RPL36A-HNRNPH2 – RPL36A-HNRNPH2 readthrough, Homo sapiens

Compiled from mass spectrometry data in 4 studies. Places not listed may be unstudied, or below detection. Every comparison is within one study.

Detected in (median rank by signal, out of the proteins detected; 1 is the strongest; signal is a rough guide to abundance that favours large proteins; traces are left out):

• OKF6/TERT1 cells | no. 2900 of 4100 (1 study)

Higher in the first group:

• human Ff-I01 iPSCs differentiated into hepatocyte-like cells in 2D culture | day 21 of differentiation vs day 0 iPSCs | 1.5-fold (n=3)

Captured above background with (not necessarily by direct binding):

• anti-EVI1 RIME pull-downs from human HNT34 cells | EVI1 pull-down vs IgG control | quantified only in EVI1 pull-down (n=2)

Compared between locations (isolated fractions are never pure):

• Homo sapiens hCMEC/D3 cells | plasma membrane vs crude membrane in hCMEC/D3 cells | 1.5-fold lower (n=3)